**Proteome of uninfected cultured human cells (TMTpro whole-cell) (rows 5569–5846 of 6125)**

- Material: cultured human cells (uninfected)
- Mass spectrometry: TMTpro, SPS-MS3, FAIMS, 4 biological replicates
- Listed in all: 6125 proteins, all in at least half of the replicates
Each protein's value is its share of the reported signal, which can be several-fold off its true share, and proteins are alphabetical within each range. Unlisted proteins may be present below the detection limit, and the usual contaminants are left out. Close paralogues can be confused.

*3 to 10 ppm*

| Symbol | Protein name |
| --- | --- |
| ABHD6 | Monoacylglycerol lipase ABHD6 |
| AGTPBP1 | Cytosolic carboxypeptidase 1 |
| ASL | Argininosuccinate lyase |
| B3GNT2 | N-acetyllactosaminide beta-1,3-N-acetylglucosaminyltransferase 2 |
| BCAS3 | BCAS3 microtubule associated cell migration factor |
| BEGAIN | Brain-enriched guanylate kinase-associated protein |
| BET1L | BET1-like protein |
| BHLHE40/BHLHE41 | Class E basic helix-loop-helix protein 40 |
| C1orf174 | UPF0688 protein C1orf174 |
| CD83 | CD83 antigen |
| CDCA3 | Cell division cycle-associated protein 3 |
| CERCAM | Inactive glycosyltransferase 25 family member 3 |
| CLSTN1 | Calsyntenin-1 |
| COBLL1 | Cordon-bleu protein-like 1 |
| COQ8A | Atypical kinase COQ8A, mitochondrial |
| CTDSP1 | Carboxy-terminal domain RNA polymerase II polypeptide A small phosphatase 1 |
| CTNNAL1 | Alpha-catulin |
| CXCR4 | C-X-C chemokine receptor type 4 |
| DCAF10 | DDB1- and CUL4-associated factor 10 |
| EDEM2 | ER degradation-enhancing alpha-mannosidase-like protein 2 |
| FBXO5 | F-box only protein 5 |
| FZD2/FZD7 | Frizzled-2 |
| GAS2L1 | GAS2-like protein 1 |
| GEMIN4 | Gem-associated protein 4 |
| GXYLT1 | Glucoside xylosyltransferase 1 |
| HERC5 | E3 ISG15--protein ligase HERC5 |
| HFE | Hereditary hemochromatosis protein |
| HM13 | Signal peptide peptidase |
| HMGCR | 3-hydroxy-3-methylglutaryl-coenzyme A reductase |
| HTRA3 | Serine protease HTRA3 |
| HTT | Huntingtin |
| IFI35 | Interferon-induced 35 kDa protein |
| ITGB1BP1 | Integrin beta-1-binding protein 1 |
| KLF5 | Krueppel-like factor 5 |
| LCMT2 | tRNA wybutosine-synthesizing protein 4 |
| METTL5 | rRNA N(6)-adenosine-methyltransferase METTL5 |
| METTL9 | Protein-L-histidine N-pros-methyltransferase |
| MIOS | GATOR2 complex protein MIOS |
| NAIF1 | Nuclear apoptosis-inducing factor 1 |
| NCR3LG1 | Natural cytotoxicity triggering receptor 3 ligand 1 |
| NECTIN1 | Nectin-1 |
| NET1 | Neuroepithelial cell-transforming gene 1 protein |
| NETO2 | Neuropilin and tolloid-like protein 2 |
| OSTF1 | Osteoclast-stimulating factor 1 |
| PEX14 | Peroxisomal membrane protein PEX14 |
| PHF21A | PHD finger protein 21A |
| PIK3CA | Phosphatidylinositol 4,5-bisphosphate 3-kinase catalytic subunit alpha isoform |
| PITPNM1 | Membrane-associated phosphatidylinositol transfer protein 1 |
| PKD2 | Polycystin-2 |
| PLEKHM2 | Pleckstrin homology domain-containing family M member 2 |
| PPP1R12B | Protein phosphatase 1 regulatory subunit 12B |
| PRAG1 | Inactive tyrosine-protein kinase PRAG1 |
| PTPRJ | Receptor-type tyrosine-protein phosphatase eta |
| RAB11FIP3 | Rab11 family-interacting protein 3 |
| RAB34 | Ras-related protein Rab-34, isoform NARR |
| RNF7 | RING-box protein 2 |
| SCMH1 | Polycomb protein SCMH1 |
| SLC12A9 | Solute carrier family 12 member 9 |
| SLCO3A1 | Solute carrier organic anion transporter family member 3A1 |
| STRIP1 | Striatin-interacting protein 1 |
| SVBP | Small vasohibin-binding protein |
| TAF2 | Transcription initiation factor TFIID subunit 2 |
| TAF7 | Transcription initiation factor TFIID subunit 7 |
| TAF8 | Transcription initiation factor TFIID subunit 8 |
| TANGO6 | Transport and Golgi organization protein 6 homolog |
| TAOK2 | Serine/threonine-protein kinase TAO2 |
| TBC1D10A | TBC1 domain family member 10A |
| TOR3A | Torsin-3A |
| TSR2 | Pre-rRNA-processing protein TSR2 homolog |
| TUBGCP3 | Gamma-tubulin complex component 3 |
| URGCP | Up-regulator of cell proliferation |
| VPS53 | Vacuolar protein sorting-associated protein 53 homolog |
| WASF1 | Actin-binding protein WASF1 |
| WDR73 | Integrator complex assembly factor WDR73 |
| WRAP53 | Telomerase Cajal body protein 1 |
| ZNF189 | Zinc finger protein 189 |
| ZNF263 | Zinc finger protein 263 |
| ZNF417/ZNF814/ZNF587/… | Zinc finger protein 417 |
| ZNF45 | Zinc finger protein 45 |
| ZNHIT1 | Zinc finger HIT domain-containing protein 1 |
| ZSCAN26 | Zinc finger and SCAN domain-containing protein 26 |

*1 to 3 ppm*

| Gene | Name |
| --- | --- |
| AAGAB | Alpha- and gamma-adaptin-binding protein p34 |
| ABCA3 | Phospholipid-transporting ATPase ABCA3 |
| ACTR6 | Actin-related protein 6 |
| ADAMTS1 | A disintegrin and metalloproteinase with thrombospondin motifs 1 |
| ALG2 | Alpha-1,3/1,6-mannosyltransferase ALG2 |
| AMDHD2 | N-acetylglucosamine-6-phosphate deacetylase |
| AMFR | E3 ubiquitin-protein ligase AMFR |
| AMOTL2 | Angiomotin-like protein 2 |
| AMPD2 | AMP deaminase 2 |
| ANKRD26 | Ankyrin repeat domain-containing protein 26 |
| AP1AR | AP-1 complex-associated regulatory protein |
| AP3S1 | AP-3 complex subunit sigma-1 |
| ARHGAP5 | Rho GTPase-activating protein 5 |
| ARID5B | AT-rich interactive domain-containing protein 5B |
| ARMC10 | Armadillo repeat-containing protein 10 |
| ATG2A | Autophagy-related protein 2 homolog A |
| ATM | Serine-protein kinase ATM |
| ATP11C | Phospholipid-transporting ATPase IG |
| B4GALNT1 | Beta-1,4 N-acetylgalactosaminyltransferase 1 |
| BCL2L11 | Bcl-2-like protein 11 |
| BDH1 | D-beta-hydroxybutyrate dehydrogenase, mitochondrial |
| BMPR2 | Bone morphogenetic protein receptor type-2 |
| BNC2 | Zinc finger protein basonuclin-2 |
| BRPF3 | Bromodomain and PHD finger-containing protein 3 |
| C22orf39 | Synaptic plasticity regulator PANTS |
| CCND3 | G1/S-specific cyclin-D3 |
| CDC25B | M-phase inducer phosphatase 2 |
| CENPN | Centromere protein N |
| CEP120 | Centrosomal protein of 120 kDa |
| CHD1L | Chromodomain-helicase-DNA-binding protein 1-like |
| COG3 | Conserved oligomeric Golgi complex subunit 3 |
| COG8 | Conserved oligomeric Golgi complex subunit 8 |
| CYP1B1 | Cytochrome P450 1B1 |
| DAAM1 | Disheveled-associated activator of morphogenesis 1 |
| DBR1 | Lariat debranching enzyme |
| DCLRE1A | DNA cross-link repair 1A protein |
| DDR1 | Epithelial discoidin domain-containing receptor 1 |
| DLX1 | Homeobox protein DLX-1 |
| DPY19L1 | Dpy-19 like C-mannosyltransferase 1 |
| DYM | Dymeclin |
| EBF3/EBF1/EBF4/… | Transcription factor COE3 |
| EIF2AK1 | Eukaryotic translation initiation factor 2-alpha kinase 1 |
| ELAC1 | Zinc phosphodiesterase ELAC protein 1 |
| EMC6 | ER membrane protein complex subunit 6 |
| ERI3 | ERI1 exoribonuclease 3 |
| ESCO1 | N-acetyltransferase ESCO1 |
| EXTL2 | Exostosin-like 2 |
| FAM169A | Soluble lamin-associated protein of 75 kDa |
| FAM241A | Uncharacterized protein FAM241A |
| FAM76B | Protein FAM76B |
| FAM8A1 | Protein FAM8A1 |
| FASTKD5 | FAST kinase domain-containing protein 5, mitochondrial |
| FRMD8/FRMD8P1 | FERM domain-containing protein 8 |
| FUT8 | Alpha-(1,6)-fucosyltransferase |
| FZD6 | Frizzled-6 |
| GCHFR | GTP cyclohydrolase 1 feedback regulatory protein |
| GIGYF1 | GRB10-interacting GYF protein 1 |
| GNPTAB | N-acetylglucosamine-1-phosphotransferase subunits alpha/beta |
| GPANK1 | G patch domain and ankyrin repeat-containing protein 1 |
| GRAMD1B | Protein Aster-B |
| GRB10 | Growth factor receptor-bound protein 10 |
| GSK3A | Glycogen synthase kinase-3 alpha |
| GTPBP2 | GTP-binding protein 2 |
| HECTD3 | E3 ubiquitin-protein ligase HECTD3 |
| HEG1 | Protein HEG homolog 1 |
| HJURP | Holliday junction recognition protein |
| HOXB7 | Homeobox protein Hox-B7 |
| HOXD9 | Homeobox protein Hox-D9 |
| HSD17B11 | Estradiol 17-beta-dehydrogenase 11 |
| IKZF5 | Zinc finger protein Pegasus |
| ING5 | Inhibitor of growth protein 5 |
| INO80B | INO80 complex subunit B |
| ITPA | Inosine triphosphate pyrophosphatase |
| JAG2 | Protein jagged-2 |
| JMY | Junction-mediating and -regulatory protein |
| KIAA0319L | Dyslexia-associated protein KIAA0319-like protein |
| KIAA0586 | Protein TALPID3 |
| KLHL42 | Kelch-like protein 42 |
| KMT5C | Histone-lysine N-methyltransferase KMT5C |
| LAMA1 | Laminin subunit alpha-1 |
| LAMA3 | Laminin subunit alpha-3 |
| LIFR | Leukemia inhibitory factor receptor |
| LRFN4 | Leucine-rich repeat and fibronectin type-III domain-containing protein 4 |
| LRP12 | Low-density lipoprotein receptor-related protein 12 |
| LRRC45 | Leucine-rich repeat-containing protein 45 |
| LTBP1 | Latent-transforming growth factor beta-binding protein 1 |
| LYSMD2 | LysM and putative peptidoglycan-binding domain-containing protein 2 |
| LZTFL1 | Leucine zipper transcription factor-like protein 1 |
| MAOB | Amine oxidase [flavin-containing] B |
| MAP3K11 | Mitogen-activated protein kinase kinase kinase 11 |
| MAP3K2/MAP3K3 | Mitogen-activated protein kinase kinase kinase 2 |
| MARCHF6 | E3 ubiquitin-protein ligase MARCHF6 |
| MCL1 | Induced myeloid leukemia cell differentiation protein Mcl-1 |
| MED23 | Mediator of RNA polymerase II transcription subunit 23 |
| MEIS2 | Homeobox protein Meis2 |
| MINK1 | Misshapen-like kinase 1 |
| MITD1 | MIT domain-containing protein 1 |
| MLLT6 | Protein AF-17 |
| MRPS24 | Small ribosomal subunit protein uS3m |
| MTG2 | Mitochondrial ribosome-associated GTPase 2 |
| MTSS2 | Protein MTSS 2 |
| NAB1 | NGFI-A-binding protein 1 |
| NCAPG2 | Condensin-2 complex subunit G2 |
| NDFIP1 | NEDD4 family-interacting protein 1 |
| NDUFAF8 | NADH dehydrogenase [ubiquinone] 1 alpha subcomplex assembly factor 8 |
| NEK4 | Serine/threonine-protein kinase Nek4 |
| NEMP1 | Nuclear envelope integral membrane protein 1 |
| NEURL4 | Neuralized-like protein 4 |
| NHSL1 | NHS-like protein 1 |
| NLRX1 | NLR family member X1 |
| NOL3 | Nucleolar protein 3 |
| NR2C2AP | Nuclear receptor 2C2-associated protein |
| NT5C | 5'(3')-deoxyribonucleotidase, cytosolic type |
| NXT1 | NTF2-related export protein 1 |
| NYAP2 | Neuronal tyrosine-phosphorylated phosphoinositide-3-kinase adapter 2 |
| OPLAH | 5-oxoprolinase |
| ORC4 | Origin recognition complex subunit 4 |
| OSBPL2 | Oxysterol-binding protein-related protein 2 |
| PAN2 | PAN2-PAN3 deadenylation complex catalytic subunit PAN2 |
| PANK3 | Pantothenate kinase 3 |
| PBX2 | Pre-B-cell leukemia transcription factor 2 |
| PCDHB2/PCDHB3 | Protocadherin beta-2 |
| PDK1 | [Pyruvate dehydrogenase (acetyl-transferring)] kinase isozyme 1, mitochondrial |
| PDSS2 | All trans-polyprenyl-diphosphate synthase PDSS2 |
| PEX7 | Peroxisomal targeting signal 2 receptor |
| PIN4 | Peptidyl-prolyl cis-trans isomerase NIMA-interacting 4 |
| PLPP6 | Polyisoprenoid diphosphate/phosphate phosphohydrolase PLPP6 |
| PLXNA3 | Plexin-A3 |
| PMS1 | PMS1 protein homolog 1 |
| POMT2 | Protein O-mannosyl-transferase 2 |
| PRKACB | cAMP-dependent protein kinase catalytic subunit beta |
| PTDSS2 | Phosphatidylserine synthase 2 |
| PTPN13 | Tyrosine-protein phosphatase non-receptor type 13 |
| PTPN9 | Tyrosine-protein phosphatase non-receptor type 9 |
| RALB | Ras-related protein Ral-B |
| RBAK | RB-associated KRAB zinc finger protein |
| RBSN | Rabenosyn-5 |
| RECQL5 | ATP-dependent DNA helicase Q5 |
| RETREG3 | Reticulophagy regulator 3 |
| RHBDF2 | Inactive rhomboid protein 2 |
| RNF19A | E3 ubiquitin-protein ligase RNF19A |
| RRAS | Ras-related protein R-Ras |
| RXYLT1 | Ribitol-5-phosphate xylosyltransferase 1 |
| SAC3D1 | SAC3 domain-containing protein 1 |
| SAPCD2 | Suppressor APC domain-containing protein 2 |
| SCLT1 | Sodium channel and clathrin linker 1 |
| SEC61G | Protein transport protein Sec61 subunit gamma |
| SGPP1 | Sphingosine-1-phosphate phosphatase 1 |
| SGSM3 | Small G protein signaling modulator 3 |
| SH3TC1 | SH3 domain and tetratricopeptide repeat-containing protein 1 |
| SIX4 | Homeobox protein SIX4 |
| SLC16A7 | Monocarboxylate transporter 2 |
| SLC19A1 | Reduced folate transporter |
| SLC1A4 | Neutral amino acid transporter A |
| SLC39A11 | Zinc transporter ZIP11 |
| SLX4 | Structure-specific endonuclease subunit SLX4 |
| SMPD4 | Sphingomyelin phosphodiesterase 4 |
| SMYD5 | Protein-lysine N-trimethyltransferase SMYD5 |
| SPIRE1 | Protein spire homolog 1 |
| SSR3 | Translocon-associated protein subunit gamma |
| SUFU | Suppressor of fused homolog |
| TAF1D | TATA box-binding protein-associated factor RNA polymerase I subunit D |
| TBC1D9B | TBC1 domain family member 9B |
| TCTN3 | Tectonic-3 |
| TGFB2 | Transforming growth factor beta-2 proprotein |
| TGOLN2 | Trans-Golgi network integral membrane protein 2 |
| TGS1 | Trimethylguanosine synthase |
| TIMP2 | Metalloproteinase inhibitor 2 |
| TMEM177 | Transmembrane protein 177 |
| TMEM245 | Transmembrane protein 245 |
| TMX4 | Thioredoxin-related transmembrane protein 4 |
| TOP3B | DNA topoisomerase 3-beta-1 |
| TPD52L1 | Tumor protein D53 |
| TRAF3IP1 | TRAF3-interacting protein 1 |
| TRMT2B | tRNA (uracil-5-)-methyltransferase homolog B |
| TSC1 | Hamartin |
| TTC28 | Tetratricopeptide repeat protein 28 |
| UBE2R2 | Ubiquitin-conjugating enzyme E2 R2 |
| UBL7 | Ubiquitin-like protein 7 |
| UPF3A | Regulator of nonsense transcripts 3A |
| USP13 | Ubiquitin carboxyl-terminal hydrolase 13 |
| WDR59 | GATOR2 complex protein WDR59 |
| WDR7 | WD repeat-containing protein 7 |
| WDTC1 | WD and tetratricopeptide repeats protein 1 |
| YAF2 | YY1-associated factor 2 |
| YTHDF3 | YTH domain-containing family protein 3 |
| ZDHHC17 | Palmitoyltransferase ZDHHC17 |
| ZFYVE19 | Abscission/NoCut checkpoint regulator |
| ZKSCAN8 | Zinc finger protein with KRAB and SCAN domains 8 |
| ZNF185 | Zinc finger protein 185 with LIM domain |
| ZNF276 | Zinc finger protein 276 |
| ZNF655 | Zinc finger protein 655 |
| ZNF8 | Zinc finger protein 8 |
| ZNHIT2 | Zinc finger HIT domain-containing protein 2 |
| ZSCAN5A/ZSCAN5DP | Zinc finger and SCAN domain-containing protein 5A |
| ZSWIM8 | Zinc finger SWIM domain-containing protein 8 |
| ZZEF1 | Zinc finger ZZ-type and EF-hand domain-containing protein 1 |